Proteins of native human umbilical artery tissue (rows 1–249 of 499)

Umbilical arteries were dissected from human umbilical cords collected after term deliveries (38–40 weeks). This sample is a native artery that was not decellularized. It serves as the reference for a study testing a detergent-based decellularization protocol (CHAPS, then SDS, then serum-containing medium) meant to leave behind an extracellular matrix scaffold for small-diameter vascular grafts. Umbilical arteries are muscular vessels whose wall is dominated by vascular smooth muscle with a thin endothelial lining and no vasa vasorum.

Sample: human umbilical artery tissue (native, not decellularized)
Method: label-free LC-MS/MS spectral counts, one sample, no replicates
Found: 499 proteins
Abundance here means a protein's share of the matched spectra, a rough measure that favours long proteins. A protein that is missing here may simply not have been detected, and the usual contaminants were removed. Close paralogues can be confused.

ACTA2 (Actin, aortic smooth muscle) [P62736]: 14%; FLNA (Filamin-A) [P21333]: 5%; COL6A3 (Collagen alpha-3(VI) chain) [P12111]: 2.9%; MYH11 (Myosin-11) [P35749]: 2.9%; ACTB (Actin, cytoplasmic 1) [P60709]: 1.9%; HSPG2 (Basement membrane-specific heparan sulfate proteoglycan core protein) [P98160]: 1.8%; TAGLN (Transgelin) [Q01995]: 1.6%; TPM1 (Tropomyosin alpha-1 chain) [P09493]: 1.6%; FN1 (Fibronectin) [P02751]: 1.5%; ACTN1 (Alpha-actinin-1) [P12814]: 1.4%; TLN1 (Talin-1) [Q9Y490]: 1.4%; DES (Desmin) [P17661]: 1.1%; COL6A1 (Collagen alpha-1(VI) chain) [P12109]: 1.1%; VCL (Vinculin) [P18206]: 0.96%; AHNAK (Neuroblast differentiation-associated protein AHNAK) [Q09666]: 0.94%; MYH9 (Myosin-9) [P35579]: 0.81%; ACTN4 (Alpha-actinin-4) [O43707]: 0.78%; COL6A2 (Collagen alpha-2(VI) chain) [P12110]: 0.73%; FLNC (Filamin-C) [Q14315]: 0.71%; VIM (Vimentin) [P08670]: 0.67%; PLEC (Plectin) [Q15149]: 0.64%; COL14A1 (Collagen alpha-1(XIV) chain) [Q05707]: 0.63%; SYNM (Synemin) [O15061]: 0.59%; TGM2 (Protein-glutamine gamma-glutamyltransferase 2) [P21980]: 0.53%; GSN (Gelsolin) [P06396]: 0.51%; IQGAP1 (Ras GTPase-activating-like protein IQGAP1) [P46940]: 0.51%; GAPDH (Glyceraldehyde-3-phosphate dehydrogenase) [P04406]: 0.5%; ALB (Albumin) [P02768]: 0.49%; DYNC1H1 (Cytoplasmic dynein 1 heavy chain 1) [Q14204]: 0.49%; TGFBI (Transforming growth factor-beta-induced protein ig-h3) [Q15582]: 0.45%.
MYH10 (Myosin-10) [P35580]: 0.44%; TUBA1B (Tubulin alpha-1B chain) [P68363]: 0.44%; CNN1 (Calponin-1) [P51911]: 0.43%; ANXA6 (Annexin A6) [P08133]: 0.42%; TPM4 (Tropomyosin alpha-4 chain) [P67936]: 0.42%; CALD1 (Caldesmon) [Q05682]: 0.4%; LAMA4 (Laminin subunit alpha-4) [Q16363]: 0.4%; HSPB1 (Heat shock protein beta-1) [P04792]: 0.4%; AOC3 (Amine oxidase [copper-containing] 3) [Q16853]: 0.39%; COL12A1 (Collagen alpha-1(XII) chain) [Q99715]: 0.39%; BGN (Biglycan) [P21810]: 0.39%; TUBB (Tubulin beta chain) [P07437]: 0.39%; CLTC (Clathrin heavy chain 1) [Q00610]: 0.37%; NID1 (Nidogen-1) [P14543]: 0.37%; PKM (Pyruvate kinase PKM) [P14618]: 0.37%; PGM5 (Phosphoglucomutase-like protein 5) [Q15124]: 0.36%; LAMB2 (Laminin subunit beta-2) [P55268]: 0.35%; LUM (Lumican) [P51884]: 0.35%; VCAN (Versican core protein) [P13611]: 0.34%; LAMC1 (Laminin subunit gamma-1) [P11047]: 0.34%; TNC (Tenascin) [P24821]: 0.33%; OGN (Mimecan) [P20774]: 0.33%; CSRP1 (Cysteine and glycine-rich protein 1) [P21291]: 0.33%; EHD2 (EH domain-containing protein 2) [Q9NZN4]: 0.32%; ANXA5 (Annexin A5) [P08758]: 0.32%; ANXA2 (Annexin A2) [P07355]: 0.32%; SYNPO2 (Synaptopodin-2) [Q9UMS6]: 0.32%; TNS1 (Tensin-1) [Q9HBL0]: 0.31%; ENO1 (Alpha-enolase) [P06733]: 0.31%; WDR1 (WD repeat-containing protein 1) [O75083]: 0.3%.
VCP (Transitional endoplasmic reticulum ATPase) [P55072]: 0.3%; LPP (Lipoma-preferred partner) [Q93052]: 0.3%; FGG (Fibrinogen gamma chain) [P02679]: 0.3%; COL1A1 (Collagen alpha-1(I) chain) [P02452]: 0.3%; MSN (Moesin) [P26038]: 0.29%; DMD (Dystrophin) [P11532]: 0.29%; MYLK (Myosin light chain kinase, smooth muscle) [Q15746]: 0.29%; EEF1A1 (Elongation factor 1-alpha 1) [P68104]: 0.29%; SORBS1 (Sorbin and SH3 domain-containing protein 1) [Q9BX66]: 0.28%; CKB (Creatine kinase B-type) [P12277]: 0.28%; PYGB (Glycogen phosphorylase, brain form) [P11216]: 0.28%; ATP5F1B (ATP synthase F(1) complex subunit beta, mitochondrial) [P06576]: 0.27%; MYO1C (Unconventional myosin-Ic) [O00159]: 0.27%; LMNA (Prelamin-A/C) [P02545]: 0.27%; TPM2 (Tropomyosin beta chain) [P07951]: 0.27%; LAMB1 (Laminin subunit beta-1) [P07942]: 0.27%; PALLD (Palladin) [Q8WX93]: 0.27%; LAMA5 (Laminin subunit alpha-5) [O15230]: 0.27%; LDHA (L-lactate dehydrogenase A chain) [P00338]: 0.26%; ANXA1 (Annexin A1) [P04083]: 0.26%; PRELP (Prolargin) [P51888]: 0.26%; MAP1B (Microtubule-associated protein 1B) [P46821]: 0.26%; HBG2 (Hemoglobin subunit gamma-2) [P69892]: 0.25%; HSPA1A (Heat shock 70 kDa protein 1A) [P0DMV8]: 0.25%; ALDOA (Fructose-bisphosphate aldolase A) [P04075]: 0.25%; SORBS2 (Sorbin and SH3 domain-containing protein 2) [O94875]: 0.24%; PDLIM7 (PDZ and LIM domain protein 7) [Q9NR12]: 0.24%; COL1A2 (Collagen alpha-2(I) chain) [P08123]: 0.23%; CAP1 (Adenylyl cyclase-associated protein 1) [Q01518]: 0.23%; PGK1 (Phosphoglycerate kinase 1) [P00558]: 0.22%.
COL18A1 (Collagen alpha-1(XVIII) chain) [P39060]: 0.22%; TAGLN2 (Transgelin-2) [P37802]: 0.22%; DPYSL3 (Dihydropyrimidinase-related protein 3) [Q14195]: 0.22%; P4HB (Protein disulfide-isomerase) [P07237]: 0.2%; DCN (Decorin) [P07585]: 0.2%; SERPINH1 (Serpin H1) [P50454]: 0.2%; EEF2 (Elongation factor 2) [P13639]: 0.2%; POSTN (Periostin) [Q15063]: 0.2%; ITGB1 (Integrin beta-1) [P05556]: 0.2%; FERMT2 (Fermitin family homolog 2) [Q96AC1]: 0.2%; P0DOX5 (Immunoglobulin gamma-1 heavy chain): 0.19%; MYL6 (Myosin light polypeptide 6) [P60660]: 0.19%; PFKP (ATP-dependent 6-phosphofructokinase, platelet type) [Q01813]: 0.19%; HSP90AA1 (Heat shock protein HSP 90-alpha) [P07900]: 0.18%; FGA (Fibrinogen alpha chain) [P02671]: 0.18%; TGFB1I1 (Transforming growth factor beta-1-induced transcript 1 protein) [O43294]: 0.18%; UBA1 (Ubiquitin-like modifier-activating enzyme 1) [P22314]: 0.17%; MCAM (Cell surface glycoprotein MUC18) [P43121]: 0.17%; HSPA5 (Endoplasmic reticulum chaperone BiP) [P11021]: 0.17%; MYL9 (Myosin regulatory light polypeptide 9) [P24844]: 0.17%; GPI (Glucose-6-phosphate isomerase) [P06744]: 0.17%; KRT18 (Keratin, type I cytoskeletal 18) [P05783]: 0.17%; PGAM1 (Phosphoglycerate mutase 1) [P18669]: 0.16%; CNN3 (Calponin-3) [Q15417]: 0.16%; DPYSL2 (Dihydropyrimidinase-related protein 2) [Q16555]: 0.16%; MYOF (Myoferlin) [Q9NZM1]: 0.16%; CRYAB (Alpha-crystallin B chain) [P02511]: 0.16%; H2BC5 (Histone H2B type 1-D) [P58876]: 0.16%; RSU1 (Ras suppressor protein 1) [Q15404]: 0.15%; PARVA (Alpha-parvin) [Q9NVD7]: 0.15%.
NIBAN1 (Protein Niban 1) [Q9BZQ8]: 0.15%; C3 (Complement C3) [P01024]: 0.15%; LMOD1 (Leiomodin-1) [P29536]: 0.15%; MYL12A (Myosin regulatory light chain 12A) [P19105]: 0.15%; ALDH1B1 (Aldehyde dehydrogenase X, mitochondrial) [P30837]: 0.15%; HSP90B1 (Endoplasmin) [P14625]: 0.15%; MAP4 (Microtubule-associated protein 4) [P27816]: 0.14%; HSPD1 (60 kDa heat shock protein, mitochondrial) [P10809]: 0.14%; CANX (Calnexin) [P27824]: 0.14%; CALR (Calreticulin) [P27797]: 0.14%; PPP2R1A (Serine/threonine-protein phosphatase 2A 65 kDa regulatory subunit A alpha isoform) [P30153]: 0.14%; PPIA (Peptidyl-prolyl cis-trans isomerase A) [P62937]: 0.14%; IDH2 (Isocitrate dehydrogenase [NADP], mitochondrial) [P48735]: 0.14%; SUSD2 (Sushi domain-containing protein 2) [Q9UGT4]: 0.14%; PRDX6 (Peroxiredoxin-6) [P30041]: 0.14%; CAV1 (Caveolin-1) [Q03135]: 0.14%; ARHGAP1 (Rho GTPase-activating protein 1) [Q07960]: 0.14%; GDI2 (Rab GDP dissociation inhibitor beta) [P50395]: 0.14%; TXNRD1 (Thioredoxin reductase 1, cytoplasmic) [Q16881]: 0.14%; LGALS1 (Galectin-1) [P09382]: 0.13%; YWHAZ (14-3-3 protein zeta/delta) [P63104]: 0.13%; ATP5F1A (ATP synthase F(1) complex subunit alpha, mitochondrial) [P25705]: 0.13%; TPI1 (Triosephosphate isomerase) [P60174]: 0.13%; CORO1C (Coronin-1C) [Q9ULV4]: 0.12%; HSPA8 (Heat shock cognate 71 kDa protein) [P11142]: 0.12%; MYL4 (Myosin light chain 4) [P12829]: 0.12%; SMTN (Smoothelin) [P53814]: 0.12%; PDLIM1 (PDZ and LIM domain protein 1) [O00151]: 0.12%; PXDN (Peroxidasin homolog) [Q92626]: 0.12%; KRT8 (Keratin, type II cytoskeletal 8) [P05787]: 0.12%.
PDIA3 (Protein disulfide-isomerase A3) [P30101]: 0.12%; TKT (Transketolase) [P29401]: 0.12%; LASP1 (LIM and SH3 domain protein 1) [Q14847]: 0.12%; DSTN (Destrin) [P60981]: 0.12%; CAVIN1 (Caveolae-associated protein 1) [Q6NZI2]: 0.12%; ILK (Scaffold protein ILK) [Q13418]: 0.12%; ZYX (Zyxin) [Q15942]: 0.11%; PTGIS (Prostacyclin synthase) [Q16647]: 0.11%; TES (Testin) [Q9UGI8]: 0.11%; FBLN5 (Fibulin-5) [Q9UBX5]: 0.11%; IGKC (Immunoglobulin kappa constant) [P01834]: 0.11%; CRIP2 (Cysteine-rich protein 2) [P52943]: 0.11%; MATN2 (Matrilin-2) [O00339]: 0.11%; CAND1 (Cullin-associated NEDD8-dissociated protein 1) [Q86VP6]: 0.11%; PPP1CB (Serine/threonine-protein phosphatase PP1-beta catalytic subunit) [P62140]: 0.11%; ACAN (Aggrecan core protein) [P16112]: 0.1%; FBN1 (Fibrillin-1) [P35555]: 0.1%; CCT2 (T-complex protein 1 subunit beta) [P78371]: 0.1%; GSTP1 (Glutathione S-transferase P) [P09211]: 0.1%; XRCC6 (X-ray repair cross-complementing protein 6) [P12956]: 0.1%; YWHAQ (14-3-3 protein theta) [P27348]: 0.1%; CFL1 (Cofilin-1) [P23528]: 0.1%; TCP1 (T-complex protein 1 subunit alpha) [P17987]: 0.1%; CKAP4 (Cytoskeleton-associated protein 4) [Q07065]: 0.1%; COL4A2 (Collagen alpha-2(IV) chain) [P08572]: 0.1%; EPPK1 (Epiplakin) [P58107]: 0.1%; EHD1 (EH domain-containing protein 1) [Q9H4M9]: 0.1%; CCT7 (T-complex protein 1 subunit eta) [Q99832]: 0.1%; LDHB (L-lactate dehydrogenase B chain) [P07195]: 0.091%; ACTR3 (Actin-related protein 3) [P61158]: 0.091%.
CAPN2 (Calpain-2 catalytic subunit) [P17655]: 0.091%; YWHAB (14-3-3 protein beta/alpha) [P31946]: 0.091%; MVP (Major vault protein) [Q14764]: 0.091%; ATL3 (Atlastin-3) [Q6DD88]: 0.091%; H2AC21 (Histone H2A type 2-B) [Q8IUE6]: 0.091%; ESD (S-formylglutathione hydrolase) [P10768]: 0.091%; GNAI2 (Guanine nucleotide-binding protein G(i) subunit alpha-2) [P04899]: 0.091%; RAP1A (Ras-related protein Rap-1A) [P62834]: 0.091%; CCT6A (T-complex protein 1 subunit zeta) [P40227]: 0.091%; HSP90AB1 (Heat shock protein HSP 90-beta) [P08238]: 0.091%; HBB (Hemoglobin subunit beta) [P68871]: 0.091%; AKAP12 (A-kinase anchor protein 12) [Q02952]: 0.091%; PLS3 (Plastin-3) [P13797]: 0.091%; GBE1 (1,4-alpha-glucan-branching enzyme) [Q04446]: 0.091%; CLIC4 (Chloride intracellular channel protein 4) [Q9Y696]: 0.091%; XRCC5 (X-ray repair cross-complementing protein 5) [P13010]: 0.091%; FBLN1 (Fibulin-1) [P23142]: 0.091%; FHL1 (Four and a half LIM domains protein 1) [Q13642]: 0.091%; GANAB (Neutral alpha-glucosidase AB) [Q14697]: 0.091%; ITGA5 (Integrin alpha-5) [P08648]: 0.082%; CSRP2 (Cysteine and glycine-rich protein 2) [Q16527]: 0.082%; EMILIN1 (EMILIN-1) [Q9Y6C2]: 0.082%; ANXA4 (Annexin A4) [P09525]: 0.082%; BASP1 (Brain acid soluble protein 1) [P80723]: 0.082%; HADHA (Trifunctional enzyme subunit alpha, mitochondrial) [P40939]: 0.082%; AGL (Glycogen debranching enzyme) [P35573]: 0.082%; SEPTIN7 (Septin-7) [Q16181]: 0.082%; PDCD6IP (Programmed cell death 6-interacting protein) [Q8WUM4]: 0.082%; CCT5 (T-complex protein 1 subunit epsilon) [P48643]: 0.082%; VWA1 (von Willebrand factor A domain-containing protein 1) [Q6PCB0]: 0.082%.
MFAP4 (Microfibril-associated glycoprotein 4) [P55083]: 0.082%; SPTAN1 (Spectrin alpha chain, non-erythrocytic 1) [Q13813]: 0.082%; CYB5R3 (NADH-cytochrome b5 reductase 3) [P00387]: 0.082%; PRDX2 (Peroxiredoxin-2) [P32119]: 0.082%; A2M (Alpha-2-macroglobulin) [P01023]: 0.082%; H4C1 (Histone H4) [P62805]: 0.082%; NID2 (Nidogen-2) [Q14112]: 0.073%; PFN1 (Profilin-1) [P07737]: 0.073%; ITGA1 (Integrin alpha-1) [P56199]: 0.073%; ARPC2 (Actin-related protein 2/3 complex subunit 2) [O15144]: 0.073%; YWHAG (14-3-3 protein gamma) [P61981]: 0.073%; SEPTIN9 (Septin-9) [Q9UHD8]: 0.073%; ARHGDIA (Rho GDP-dissociation inhibitor 1) [P52565]: 0.073%; FMOD (Fibromodulin) [Q06828]: 0.073%; PRDX3 (Thioredoxin-dependent peroxide reductase, mitochondrial) [P30048]: 0.073%; CRYZ (Quinone oxidoreductase) [Q08257]: 0.073%; NEXN (Nexilin) [Q0ZGT2]: 0.073%; COL4A1 (Collagen alpha-1(IV) chain) [P02462]: 0.073%; S100A11 (Protein S100-A11) [P31949]: 0.073%; EIF4A1 (Eukaryotic initiation factor 4A-I) [P60842]: 0.073%; AP2B1 (AP-2 complex subunit beta) [P63010]: 0.073%; RPN1 (Dolichyl-diphosphooligosaccharide--protein glycosyltransferase subunit 1) [P04843]: 0.073%; SERPINA1 (Alpha-1-antitrypsin) [P01009]: 0.073%; SLC25A4 (ADP/ATP translocase 1) [P12235]: 0.073%; PHB1 (Prohibitin 1) [P35232]: 0.073%; DTNA (Dystrobrevin alpha) [Q9Y4J8]: 0.073%; RPN2 (Dolichyl-diphosphooligosaccharide--protein glycosyltransferase subunit 2) [P04844]: 0.073%; ITIH2 (Inter-alpha-trypsin inhibitor heavy chain H2) [P19823]: 0.073%; TINAGL1 (Tubulointerstitial nephritis antigen-like) [Q9GZM7]: 0.073%; CAMK2D (Calcium/calmodulin-dependent protein kinase type II subunit delta) [Q13557]: 0.073%.
RNH1 (Ribonuclease inhibitor) [P13489]: 0.073%; THBS1 (Thrombospondin-1) [P07996]: 0.073%; GDI1 (Rab GDP dissociation inhibitor alpha) [P31150]: 0.064%; VDAC2 (Non-selective voltage-gated ion channel VDAC2) [P45880]: 0.064%; C1QA (Complement C1q subcomponent subunit A) [P02745]: 0.064%; CALM1 (Calmodulin-1) [P0DP23]: 0.064%; EEF1G (Elongation factor 1-gamma) [P26641]: 0.064%; PEBP1 (Phosphatidylethanolamine-binding protein 1) [P30086]: 0.064%; CPNE1 (Copine-1) [Q99829]: 0.064%.

Smooth-muscle actin is by far the most frequently detected protein, and the contractile machinery of vascular smooth muscle is prominent: myosin-11, transgelin, calponin, desmin and tropomyosin. Alongside them are matrix components such as collagen VI chains, perlecan, fibronectin, laminins and biglycan. Albumin also appears, likely reflecting blood retained in the vessel.